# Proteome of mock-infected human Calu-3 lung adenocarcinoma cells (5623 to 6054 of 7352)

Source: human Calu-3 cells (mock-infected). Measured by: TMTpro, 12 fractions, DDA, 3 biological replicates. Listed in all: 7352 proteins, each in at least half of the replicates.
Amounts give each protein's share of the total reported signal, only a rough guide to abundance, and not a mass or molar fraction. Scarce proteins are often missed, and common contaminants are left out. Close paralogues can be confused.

PIK3R2 Phosphatidylinositol 3-kinase regulatory subunit beta	4.6 ppm
DENND11 DENN domain-containing protein 11	4.6 ppm
LPIN3 Phosphatidate phosphatase LPIN3	4.6 ppm
CENPI Centromere protein I	4.6 ppm
ZC3H3 Zinc finger CCCH domain-containing protein 3	4.6 ppm
MAD2L1BP MAD2L1-binding protein	4.6 ppm
UBR1 E3 ubiquitin-protein ligase UBR1	4.6 ppm
PUS3 tRNA pseudouridine(38/39) synthase	4.6 ppm
TPMT Thiopurine S-methyltransferase	4.6 ppm
FRAS1 Extracellular matrix organizing protein FRAS1	4.6 ppm
MLLT6 Protein AF-17	4.6 ppm
TMEM104 Transmembrane protein 104	4.6 ppm
SLC43A3 Equilibrative nucleobase transporter 1	4.6 ppm
TUBAL3 Tubulin alpha chain-like 3	4.6 ppm
SENP6 Sentrin-specific protease 6	4.6 ppm
ISG20 Interferon-stimulated gene 20 kDa protein	4.6 ppm
XPO4 Exportin-4	4.6 ppm
PAXIP1 PAX-interacting protein 1	4.6 ppm
ALPG Alkaline phosphatase, germ cell type	4.6 ppm
SGF29 SAGA-associated factor 29	4.6 ppm
ANK2 Ankyrin-2	4.6 ppm
MSI1 RNA-binding protein Musashi homolog 1	4.6 ppm
NECAP2 Adaptin ear-binding coat-associated protein 2	4.6 ppm
PPP6R2 Serine/threonine-protein phosphatase 6 regulatory subunit 2	4.6 ppm
HYPK Huntingtin-interacting protein K	4.6 ppm
TRIO Triple functional domain protein	4.6 ppm
HERPUD1 Homocysteine-responsive endoplasmic reticulum-resident ubiquitin-like domain member 1 protein	4.6 ppm
NSMCE2 E3 SUMO-protein ligase NSE2	4.6 ppm
PCDH1 Protocadherin-1	4.6 ppm
WDR83 WD repeat domain-containing protein 83	4.6 ppm
UNG Uracil-DNA glycosylase	4.6 ppm
SYNPO Synaptopodin	4.6 ppm
FGFR2 Fibroblast growth factor receptor 2	4.6 ppm
ORC1 Origin recognition complex subunit 1	4.5 ppm
KLHL22 Kelch-like protein 22	4.5 ppm
SLC5A3 Sodium/myo-inositol cotransporter	4.5 ppm
CHD9 Chromodomain-helicase-DNA-binding protein 9	4.5 ppm
DDC Aromatic-L-amino-acid decarboxylase	4.5 ppm
SERPINB8 Serpin B8	4.5 ppm
VPS8 Vacuolar protein sorting-associated protein 8 homolog	4.5 ppm
BLOC1S3 Biogenesis of lysosome-related organelles complex 1 subunit 3	4.5 ppm
FAM241A Uncharacterized protein FAM241A	4.5 ppm
ZYG11B Protein zyg-11 homolog B	4.5 ppm
FTSJ1 tRNA (cytidine(32)/guanosine(34)-2'-O)-methyltransferase	4.5 ppm
MAP2K6 Dual specificity mitogen-activated protein kinase kinase 6	4.5 ppm
ZNF664 Zinc finger protein 664	4.5 ppm
TCIRG1 V-type proton ATPase 116 kDa subunit a 3	4.5 ppm
RC3H1 Roquin-1	4.5 ppm
CKAP2L Cytoskeleton-associated protein 2-like	4.5 ppm
GREB1L GREB1-like protein	4.5 ppm
WRN Bifunctional 3'-5' exonuclease/ATP-dependent helicase WRN	4.5 ppm
DPCD Protein DPCD	4.5 ppm
ATP11C Phospholipid-transporting ATPase IG	4.5 ppm
CBX6 Chromobox protein homolog 6	4.5 ppm
LETMD1 LETM1 domain-containing protein 1	4.5 ppm
CEP85 Centrosomal protein of 85 kDa	4.4 ppm
CASP3 Caspase-3	4.4 ppm
SCLY Selenocysteine lyase	4.4 ppm
SEMA4C Semaphorin-4C	4.4 ppm
HAUS6 HAUS augmin-like complex subunit 6	4.4 ppm
PPP1R16A Protein phosphatase 1 regulatory subunit 16A	4.4 ppm
RECQL4 ATP-dependent DNA helicase Q4	4.4 ppm
CYB5R4 Cytochrome b5 reductase 4	4.4 ppm
LYRM1 LYR motif-containing protein 1	4.4 ppm
TMEM168 Transmembrane protein 168	4.4 ppm
CRACDL CRACD-like protein	4.4 ppm
Q6ZSR9 Uncharacterized protein FLJ45252	4.4 ppm
TRIM16 Tripartite motif-containing protein 16	4.4 ppm
MPDU1 Mannose-P-dolichol utilization defect 1 protein	4.4 ppm
MTMR2 Phosphatidylinositol-3,5-bisphosphate 3-phosphatase MTMR2	4.4 ppm
DTNBP1 Dysbindin	4.4 ppm
TRAF4 TNF receptor-associated factor 4	4.4 ppm
PEX5 Peroxisomal targeting signal 1 receptor	4.4 ppm
ENPP1 Ectonucleotide pyrophosphatase/phosphodiesterase family member 1	4.4 ppm
GPX7 Glutathione peroxidase 7	4.4 ppm
HOMER3 Homer protein homolog 3	4.4 ppm
CLN3 Battenin	4.4 ppm
CEBPG CCAAT/enhancer-binding protein gamma	4.4 ppm
HECTD3 E3 ubiquitin-protein ligase HECTD3	4.4 ppm
KIF1B Kinesin-like protein KIF1B	4.4 ppm
ST3GAL1 CMP-N-acetylneuraminate-beta-galactosamide-alpha-2,3-sialyltransferase 1	4.3 ppm
CA8 Carbonic anhydrase-related protein	4.3 ppm
TAOK2 Serine/threonine-protein kinase TAO2	4.3 ppm
SYTL4 Synaptotagmin-like protein 4	4.3 ppm
PLPP1 Phospholipid phosphatase 1	4.3 ppm
STAT6 Signal transducer and activator of transcription 6	4.3 ppm
PHF2 Lysine-specific demethylase PHF2	4.3 ppm
ORC6 Origin recognition complex subunit 6	4.3 ppm
GGT7 Glutathione hydrolase 7	4.3 ppm
PLLP Plasmolipin	4.3 ppm
ANKRD11 Ankyrin repeat domain-containing protein 11	4.3 ppm
CYSTM1 Cysteine-rich and transmembrane domain-containing protein 1	4.3 ppm
CDR2L Cerebellar degeneration-related protein 2-like	4.3 ppm
UGGT2 UDP-glucose:glycoprotein glucosyltransferase 2	4.3 ppm
RGS10 Regulator of G-protein signaling 10	4.3 ppm
MALT1 Mucosa-associated lymphoid tissue lymphoma translocation protein 1	4.3 ppm
GOLPH3L Golgi phosphoprotein 3-like	4.3 ppm
FCSK L-fucose kinase	4.3 ppm
TRIM3 Tripartite motif-containing protein 3	4.3 ppm
NAA20 N-alpha-acetyltransferase 20	4.3 ppm
SPAG5 Sperm-associated antigen 5	4.3 ppm
SETD7 Histone-lysine N-methyltransferase SETD7	4.3 ppm
GLT8D1 Glycosyltransferase 8 domain-containing protein 1	4.3 ppm
TGIF1 Homeobox protein TGIF1	4.3 ppm
MTM1 Myotubularin	4.3 ppm
DCAKD Dephospho-CoA kinase domain-containing protein	4.3 ppm
OSTM1 Osteopetrosis-associated transmembrane protein 1	4.3 ppm
SIN3B Paired amphipathic helix protein Sin3b	4.3 ppm
CASP9 Caspase-9	4.3 ppm
BAK1 Bcl-2 homologous antagonist/killer	4.3 ppm
KLF16 Krueppel-like factor 16	4.2 ppm
FNTB Protein farnesyltransferase subunit beta	4.2 ppm
RGS3 Regulator of G-protein signaling 3	4.2 ppm
CPM Carboxypeptidase M	4.2 ppm
SLC25A26 Mitochondrial S-adenosylmethionine carrier protein	4.2 ppm
MMS22L Protein MMS22-like	4.2 ppm
SMAP2 Stromal membrane-associated protein 2	4.2 ppm
P3H4 Endoplasmic reticulum protein SC65	4.2 ppm
MARK3 MAP/microtubule affinity-regulating kinase 3	4.2 ppm
FADD FAS-associated death domain protein	4.2 ppm
TCEA3 Transcription elongation factor A protein 3	4.2 ppm
RAD54L2 Helicase ARIP4	4.2 ppm
PDE1C Dual specificity calcium/calmodulin-dependent 3',5'-cyclic nucleotide phosphodiesterase 1C	4.2 ppm
CTTNBP2NL CTTNBP2 N-terminal-like protein	4.2 ppm
WRAP53 Telomerase Cajal body protein 1	4.2 ppm
MRTFB Myocardin-related transcription factor B	4.2 ppm
SMG6 Telomerase-binding protein EST1A	4.2 ppm
PRKACA cAMP-dependent protein kinase catalytic subunit alpha	4.2 ppm
IBTK Inhibitor of Bruton tyrosine kinase	4.2 ppm
NMRAL1 NmrA-like family domain-containing protein 1	4.2 ppm
RPUSD2 Pseudouridylate synthase RPUSD2	4.2 ppm
ZNF703 Zinc finger protein 703	4.2 ppm
PIGH Phosphatidylinositol N-acetylglucosaminyltransferase subunit H	4.2 ppm
NHLRC2 NHL repeat-containing protein 2	4.2 ppm
USP25 Ubiquitin carboxyl-terminal hydrolase 25	4.2 ppm
PLEKHA2 Pleckstrin homology domain-containing family A member 2	4.2 ppm
TBCK TBC domain-containing protein kinase-like protein	4.1 ppm
MARVELD2 MARVEL domain-containing protein 2	4.1 ppm
PRKAB1 5'-AMP-activated protein kinase subunit beta-1	4.1 ppm
DSCC1 Sister chromatid cohesion protein DCC1	4.1 ppm
NISCH Nischarin	4.1 ppm
RNF113A E3 ubiquitin-protein ligase RNF113A	4.1 ppm
TMEM161A Transmembrane protein 161A	4.1 ppm
UNC119 Protein unc-119 homolog A	4.1 ppm
UAP1L1 UDP-N-acetylhexosamine pyrophosphorylase-like protein 1	4.1 ppm
NT5C 5'(3')-deoxyribonucleotidase, cytosolic type	4.1 ppm
IRS4 Insulin receptor substrate 4	4.1 ppm
KDELR3 ER lumen protein-retaining receptor 3	4.1 ppm
POLR2M DNA-directed RNA polymerase II subunit GRINL1A	4.1 ppm
KDM3A Lysine-specific demethylase 3A	4.1 ppm
RSBN1 Lysine-specific demethylase 9	4.1 ppm
FAM234A Protein FAM234A	4.1 ppm
GSTA4 Glutathione S-transferase A4	4.1 ppm
ELL RNA polymerase II elongation factor ELL	4.1 ppm
TSC22D2 TSC22 domain family protein 2	4.1 ppm
ZNF768 Zinc finger protein 768	4.1 ppm
INTS15 Integrator complex subunit 15	4.1 ppm
HMGCS2 Hydroxymethylglutaryl-CoA synthase, mitochondrial	4.1 ppm
ATXN3 Ataxin-3	4.1 ppm
PAPOLG Poly(A) polymerase gamma	4.1 ppm
ADCY6 Adenylate cyclase type 6	4.1 ppm
UVRAG UV radiation resistance-associated gene protein	4.1 ppm
ATP4A Potassium-transporting ATPase alpha chain 1	4.1 ppm
GEMIN8 Gem-associated protein 8	4 ppm
MLLT10 Protein AF-10	4 ppm
TBC1D17 TBC1 domain family member 17	4 ppm
CASTOR2 Cytosolic arginine sensor for mTORC1 subunit 2	4 ppm
NPRL3 GATOR1 complex protein NPRL3	4 ppm
SLC25A29 Mitochondrial basic amino acids transporter	4 ppm
DCP2 m7GpppN-mRNA hydrolase	4 ppm
TLCD1 TLC domain-containing protein 1	4 ppm
CPNE4 Copine-4	4 ppm
SLC5A6 Sodium-dependent multivitamin transporter	4 ppm
RAB17 Ras-related protein Rab-17	4 ppm
STX10 Syntaxin-10	4 ppm
HS6ST2 Heparan-sulfate 6-O-sulfotransferase 2	4 ppm
COMMD5 COMM domain-containing protein 5	4 ppm
TADA3 Transcriptional adapter 3	4 ppm
TBC1D7 TBC1 domain family member 7	4 ppm
CD40 Tumor necrosis factor receptor superfamily member 5	4 ppm
BCO2 Carotenoid-cleaving dioxygenase, mitochondrial	4 ppm
COMTD1 Catechol O-methyltransferase domain-containing protein 1	4 ppm
TRPM4 Transient receptor potential cation channel subfamily M member 4	4 ppm
RABEP1 Rab GTPase-binding effector protein 1	4 ppm
RBSN Rabenosyn-5	4 ppm
OASL 2'-5'-oligoadenylate synthase-like protein	4 ppm
TEX30 Testis-expressed protein 30	4 ppm
SMG7 Nonsense-mediated mRNA decay factor SMG7	4 ppm
FAM83F Protein FAM83F	4 ppm
KBTBD2 Kelch repeat and BTB domain-containing protein 2	4 ppm
C2CD2L Phospholipid transfer protein C2CD2L	3.9 ppm
UPRT Uracil phosphoribosyltransferase homolog	3.9 ppm
DNAJB4 DnaJ homolog subfamily B member 4	3.9 ppm
CNST Consortin	3.9 ppm
TMEM45B Transmembrane protein 45B	3.9 ppm
TIPIN TIMELESS-interacting protein	3.9 ppm
RIOK1 Serine/threonine-protein kinase RIO1	3.9 ppm
PMS1 PMS1 protein homolog 1	3.9 ppm
EPHB2 Ephrin type-B receptor 2	3.9 ppm
PICK1 PRKCA-binding protein	3.9 ppm
RNF14 E3 ubiquitin-protein ligase RNF14	3.9 ppm
AMOTL2 Angiomotin-like protein 2	3.9 ppm
MED26 Mediator of RNA polymerase II transcription subunit 26	3.9 ppm
CCNL2 Cyclin-L2	3.9 ppm
PAK6 Serine/threonine-protein kinase PAK 6	3.9 ppm
CYP2J2 Cytochrome P450 2J2	3.9 ppm
BRD9 Bromodomain-containing protein 9	3.9 ppm
TMTC2 Protein O-mannosyl-transferase TMTC2	3.9 ppm
WDR24 GATOR2 complex protein WDR24	3.9 ppm
CCNDBP1 Cyclin-D1-binding protein 1	3.9 ppm
SLC49A4 Solute carrier family 49 member 4	3.9 ppm
RHBDD2 Rhomboid domain-containing protein 2	3.9 ppm
TTC4 Tetratricopeptide repeat protein 4	3.9 ppm
XPR1 Solute carrier family 53 member 1	3.9 ppm
WDR62 WD repeat-containing protein 62	3.9 ppm
CTDSP1 Carboxy-terminal domain RNA polymerase II polypeptide A small phosphatase 1	3.9 ppm
PRKACB cAMP-dependent protein kinase catalytic subunit beta	3.9 ppm
FGD6 FYVE, RhoGEF and PH domain-containing protein 6	3.9 ppm
MPZL2 Myelin protein zero-like protein 2	3.9 ppm
WDR45 WD repeat domain phosphoinositide-interacting protein 4	3.9 ppm
VPS41 Vacuolar protein sorting-associated protein 41 homolog	3.9 ppm
ALOX5 Polyunsaturated fatty acid 5-lipoxygenase	3.9 ppm
PTPRM Receptor-type tyrosine-protein phosphatase mu	3.9 ppm
TEP1 Telomerase protein component 1	3.8 ppm
ATP2B2 Plasma membrane calcium-transporting ATPase 2	3.8 ppm
SIRT3 NAD-dependent protein deacetylase sirtuin-3, mitochondrial	3.8 ppm
EPB41L3 Band 4.1-like protein 3	3.8 ppm
APTX Aprataxin	3.8 ppm
LPIN1 Phosphatidate phosphatase LPIN1	3.8 ppm
PPP2CB Serine/threonine-protein phosphatase 2A catalytic subunit beta isoform	3.8 ppm
SEC61A2 Protein transport protein Sec61 subunit alpha isoform 2	3.8 ppm
ZHX2 Zinc fingers and homeoboxes protein 2	3.8 ppm
TCF3 Transcription factor E2-alpha	3.8 ppm
TSEN54 tRNA-splicing endonuclease subunit Sen54	3.8 ppm
ARFGEF3 Brefeldin A-inhibited guanine nucleotide-exchange protein 3	3.8 ppm
MAPK8 Mitogen-activated protein kinase 8	3.8 ppm
CEP250 Centrosome-associated protein CEP250	3.8 ppm
MYCBP2 E3 ubiquitin-protein ligase MYCBP2	3.8 ppm
NKTR NK-tumor recognition protein	3.8 ppm
BUB1B Mitotic checkpoint serine/threonine-protein kinase BUB1 beta	3.8 ppm
JADE2 E3 ubiquitin-protein ligase Jade-2	3.8 ppm
TMEM185B Transmembrane protein 185B	3.8 ppm
TCF7L2 Transcription factor 7-like 2	3.8 ppm
RGS19 Regulator of G-protein signaling 19	3.8 ppm
PIGG GPI ethanolamine phosphate transferase 2, catalytic subunit	3.8 ppm
MICAL1 [F-actin]-monooxygenase MICAL1	3.7 ppm
ASXL1 Polycomb group protein ASXL1	3.7 ppm
KANK2 KN motif and ankyrin repeat domain-containing protein 2	3.7 ppm
KIFAP3 Kinesin-associated protein 3	3.7 ppm
MORC4 MORC family CW-type zinc finger protein 4	3.7 ppm
DHX32 Putative pre-mRNA-splicing factor ATP-dependent RNA helicase DHX32	3.7 ppm
PRKCG Protein kinase C gamma type	3.7 ppm
ARMC9 LisH domain-containing protein ARMC9	3.7 ppm
RUNDC1 RUN domain-containing protein 1	3.7 ppm
ASMTL Probable bifunctional dTTP/UTP pyrophosphatase/methyltransferase protein	3.7 ppm
RNF31 E3 ubiquitin-protein ligase RNF31	3.7 ppm
MIB1 E3 ubiquitin-protein ligase MIB1	3.7 ppm
TTPAL Alpha-tocopherol transfer protein-like	3.7 ppm
ANKRD50 Ankyrin repeat domain-containing protein 50	3.7 ppm
SEMA3C Semaphorin-3C	3.7 ppm
DUSP23 Dual specificity protein phosphatase 23	3.7 ppm
RERE Arginine-glutamic acid dipeptide repeats protein	3.7 ppm
CMTR2 Cap-specific mRNA (nucleoside-2'-O-)-methyltransferase 2	3.7 ppm
RNF121 E3 ubiquitin ligase RNF121	3.7 ppm
NR2C2 Nuclear receptor subfamily 2 group C member 2	3.7 ppm
ARHGAP28 Rho GTPase-activating protein 28	3.7 ppm
TRIT1 tRNA dimethylallyltransferase	3.7 ppm
MYO10 Unconventional myosin-X	3.7 ppm
RIPK2 Receptor-interacting serine/threonine-protein kinase 2	3.7 ppm
GABRP Gamma-aminobutyric acid receptor subunit pi	3.7 ppm
DOLK Dolichol kinase	3.7 ppm
BCOR BCL-6 corepressor	3.7 ppm
SMPD2 Sphingomyelin phosphodiesterase 2	3.7 ppm
FBXO3 F-box only protein 3	3.7 ppm
OXR1 Oxidation resistance protein 1	3.7 ppm
VSIR V-type immunoglobulin domain-containing suppressor of T-cell activation	3.7 ppm
ZNF106 Zinc finger protein 106	3.7 ppm
SDK1 Protein sidekick-1	3.7 ppm
ANPEP Aminopeptidase N	3.7 ppm
GNA14 Guanine nucleotide-binding protein subunit alpha-14	3.7 ppm
ASGR1 Asialoglycoprotein receptor 1	3.7 ppm
TMEM260 Protein O-mannosyl-transferase TMEM260	3.6 ppm
RCE1 CAAX prenyl protease 2	3.6 ppm
BAP1 Ubiquitin carboxyl-terminal hydrolase BAP1	3.6 ppm
PCDH7 Protocadherin-7	3.6 ppm
ABCC11 ATP-binding cassette sub-family C member 11	3.6 ppm
BSCL2 Seipin	3.6 ppm
RABEPK Rab9 effector protein with kelch motifs	3.6 ppm
FIGNL1 Fidgetin-like protein 1	3.6 ppm
USP4 Ubiquitin carboxyl-terminal hydrolase 4	3.6 ppm
ITPRIPL2 Inositol 1,4,5-trisphosphate receptor-interacting protein-like 2	3.6 ppm
PALLD Palladin	3.6 ppm
TAF1C TATA box-binding protein-associated factor RNA polymerase I subunit C	3.6 ppm
MAN2A2 Alpha-mannosidase 2x	3.6 ppm
SNX15 Sorting nexin-15	3.6 ppm
CHST14 Carbohydrate sulfotransferase 14	3.6 ppm
TRAPPC10 Trafficking protein particle complex subunit 10	3.6 ppm
PLCB1 1-phosphatidylinositol 4,5-bisphosphate phosphodiesterase beta-1	3.6 ppm
RSRC1 Serine/Arginine-related protein 53	3.6 ppm
PHF20L1 PHD finger protein 20-like protein 1	3.6 ppm
METAP1D Methionine aminopeptidase 1D, mitochondrial	3.6 ppm
OMA1 Metalloendopeptidase OMA1, mitochondrial	3.6 ppm
EBAG9 Receptor-binding cancer antigen expressed on SiSo cells	3.6 ppm
RIOK2 Serine/threonine-protein kinase RIO2	3.6 ppm
SINHCAF SIN3-HDAC complex-associated factor	3.6 ppm
OSBPL10 Oxysterol-binding protein-related protein 10	3.6 ppm
ABCC3 ATP-binding cassette sub-family C member 3	3.6 ppm
TWNK Twinkle mtDNA helicase	3.6 ppm
TRMT61B tRNA (adenine(58)-N(1))-methyltransferase, mitochondrial	3.6 ppm
FPGS Folylpolyglutamate synthase, mitochondrial	3.6 ppm
KIAA1143 Uncharacterized protein KIAA1143	3.6 ppm
KALRN Kalirin	3.5 ppm
DCAF5 DDB1- and CUL4-associated factor 5	3.5 ppm
MANSC1 MANSC domain-containing protein 1	3.5 ppm
ADCY7 Adenylate cyclase type 7	3.5 ppm
FYN Tyrosine-protein kinase Fyn	3.5 ppm
ENO3 Beta-enolase	3.5 ppm
RAB30 Ras-related protein Rab-30	3.5 ppm
PDGFRA Platelet-derived growth factor receptor alpha	3.5 ppm
NUDT4 Diphosphoinositol polyphosphate phosphohydrolase 2	3.5 ppm
TTC33 Tetratricopeptide repeat protein 33	3.5 ppm
TRAFD1 TRAF-type zinc finger domain-containing protein 1	3.5 ppm
FOSL2 Fos-related antigen 2	3.5 ppm
TENM3 Teneurin-3	3.5 ppm
PDCL Phosducin-like protein	3.5 ppm
FGF2 Fibroblast growth factor 2	3.5 ppm
GNAZ Guanine nucleotide-binding protein G(z) subunit alpha	3.5 ppm
GPN1 GPN-loop GTPase 1	3.5 ppm
MTRF1 Peptide chain release factor 1, mitochondrial	3.5 ppm
HACL1 2-hydroxyacyl-CoA lyase 1	3.5 ppm
HPS3 BLOC-2 complex member HPS3	3.5 ppm
FAM76A Protein FAM76A	3.5 ppm
TTF2 Transcription termination factor 2	3.5 ppm
METTL17 Ribosome assembly protein METTL17, mitochondrial	3.5 ppm
TXNDC16 Thioredoxin domain-containing protein 16	3.5 ppm
PIMREG Protein PIMREG	3.5 ppm
MZT2B Mitotic-spindle organizing protein 2B	3.5 ppm
INAVA Innate immunity activator protein	3.5 ppm
DCBLD2 Discoidin, CUB and LCCL domain-containing protein 2	3.5 ppm
VGLL1 Transcription cofactor vestigial-like protein 1	3.5 ppm
OSGEPL1 tRNA N6-adenosine threonylcarbamoyltransferase, mitochondrial	3.5 ppm
TMPRSS4 Transmembrane protease serine 4	3.4 ppm
MTFP1 Mitochondrial fission process protein 1	3.4 ppm
TRUB2 Pseudouridylate synthase TRUB2, mitochondrial	3.4 ppm
WDR20 WD repeat-containing protein 20	3.4 ppm
SPINDOC Spindlin interactor and repressor of chromatin-binding protein	3.4 ppm
TPRKB EKC/KEOPS complex subunit TPRKB	3.4 ppm
LYSMD3 LysM and putative peptidoglycan-binding domain-containing protein 3	3.4 ppm
TSKU Tsukushi	3.4 ppm
RAD9A Cell cycle checkpoint control protein RAD9A	3.4 ppm
INPP1 Inositol polyphosphate 1-phosphatase	3.4 ppm
KIRREL1 Kin of IRRE-like protein 1	3.4 ppm
MTRES1 Mitochondrial transcription rescue factor 1	3.4 ppm
LYRM2 LYR motif-containing protein 2	3.4 ppm
RPTOR Regulatory-associated protein of mTOR	3.4 ppm
TAF10 Transcription initiation factor TFIID subunit 10	3.4 ppm
PROCR Endothelial protein C receptor	3.4 ppm
ENGASE Cytosolic endo-beta-N-acetylglucosaminidase	3.4 ppm
SLC6A6 Sodium- and chloride-dependent taurine transporter	3.4 ppm
SMIM7 Small integral membrane protein 7	3.4 ppm
DOHH Deoxyhypusine hydroxylase	3.4 ppm
ERF ETS domain-containing transcription factor ERF	3.4 ppm
DOP1B Protein DOP1B	3.4 ppm
ATXN7L3B Ataxin-7-like protein 3B	3.4 ppm
SPTLC3 Serine palmitoyltransferase 3	3.4 ppm
SLC27A3 Long-chain fatty acid transport protein 3	3.3 ppm
SDSL Serine dehydratase-like	3.3 ppm
BAG1 BAG family molecular chaperone regulator 1	3.3 ppm
LPIN2 Phosphatidate phosphatase LPIN2	3.3 ppm
PHF20 PHD finger protein 20	3.3 ppm
ZNF292 Zinc finger protein 292	3.3 ppm
ATG13 Autophagy-related protein 13	3.3 ppm
RHOBTB3 Rho-related BTB domain-containing protein 3	3.3 ppm
ZDHHC18 Palmitoyltransferase ZDHHC18	3.3 ppm
UBN2 Ubinuclein-2	3.3 ppm
MRPL52 Large ribosomal subunit protein mL52	3.3 ppm
PDE6D Retinal rod rhodopsin-sensitive cGMP 3',5'-cyclic phosphodiesterase subunit delta	3.3 ppm
PRR36 Proline-rich protein 36	3.3 ppm
POLR3E DNA-directed RNA polymerase III subunit RPC5	3.3 ppm
SLC44A1 Choline transporter-like protein 1	3.3 ppm
PYCARD Apoptosis-associated speck-like protein containing a CARD	3.3 ppm
GPAT3 Glycerol-3-phosphate acyltransferase 3	3.3 ppm
MORC3 MORC family CW-type zinc finger protein 3	3.3 ppm
TBPL1 TATA box-binding protein-like 1	3.3 ppm
GSDME Gasdermin-E	3.3 ppm
DIP2A Disco-interacting protein 2 homolog A	3.3 ppm
NBEAL1 Neurobeachin-like protein 1	3.3 ppm
TRIM2 Tripartite motif-containing protein 2	3.3 ppm
PLXNB1 Plexin-B1	3.3 ppm
ACTR6 Actin-related protein 6	3.3 ppm
NUS1 Dehydrodolichyl diphosphate synthase complex subunit NUS1	3.3 ppm
TAMM41 Phosphatidate cytidylyltransferase, mitochondrial	3.3 ppm
NME6 Nucleoside diphosphate kinase 6	3.3 ppm
TYRO3 Tyrosine-protein kinase receptor TYRO3	3.3 ppm
VPS13A Intermembrane lipid transfer protein VPS13A	3.3 ppm
NKAP NF-kappa-B-activating protein	3.3 ppm
TPRN Taperin	3.3 ppm
PARVB Beta-parvin	3.3 ppm
LIN54 Protein lin-54 homolog	3.3 ppm
PANK3 Pantothenate kinase 3	3.2 ppm
MYH8 Myosin-8	3.2 ppm
PITX1 Pituitary homeobox 1	3.2 ppm
BACC1 BPTF-associated chromatin complex component 1	3.2 ppm
PTCD2 Pentatricopeptide repeat-containing protein 2, mitochondrial	3.2 ppm
AKR1C2 Aldo-keto reductase family 1 member C2	3.2 ppm
MKLN1 Muskelin	3.2 ppm
STK3 Serine/threonine-protein kinase 3	3.2 ppm
GOLGA1 Golgin subfamily A member 1	3.2 ppm
PIP4K2A Phosphatidylinositol 5-phosphate 4-kinase type-2 alpha	3.2 ppm
DOLPP1 Dolichyldiphosphatase 1	3.2 ppm
SULT1A4 Sulfotransferase 1A4	3.2 ppm
TTC7B Tetratricopeptide repeat protein 7B	3.2 ppm
CENPL Centromere protein L	3.2 ppm
ZBTB33 Transcriptional regulator Kaiso	3.2 ppm
SNCG Gamma-synuclein	3.2 ppm
SPG11 Spatacsin	3.2 ppm
PDCD7 Programmed cell death protein 7	3.2 ppm
TMEM135 Transmembrane protein 135	3.2 ppm
UBIAD1 UbiA prenyltransferase domain-containing protein 1	3.2 ppm
DENND2D DENN domain-containing protein 2D	3.2 ppm
NCCRP1 F-box only protein 50	3.2 ppm
CEP192 Centrosomal protein of 192 kDa	3.2 ppm
RABGAP1L Rab GTPase-activating protein 1-like	3.2 ppm
FANCA Fanconi anemia group A protein	3.2 ppm
DPH6 Diphthine--ammonia ligase	3.2 ppm
EDRF1 Erythroid differentiation-related factor 1	3.2 ppm
MAP1B Microtubule-associated protein 1B	3.2 ppm
ERN1 Serine/threonine-protein kinase/endoribonuclease IRE1	3.2 ppm
PPM1L Protein phosphatase 1L	3.2 ppm
RGPD5 RANBP2-like and GRIP domain-containing protein 5/6	3.2 ppm
PAQR7 Membrane progestin receptor alpha	3.2 ppm
NUDT15 Nucleotide triphosphate diphosphatase NUDT15	3.2 ppm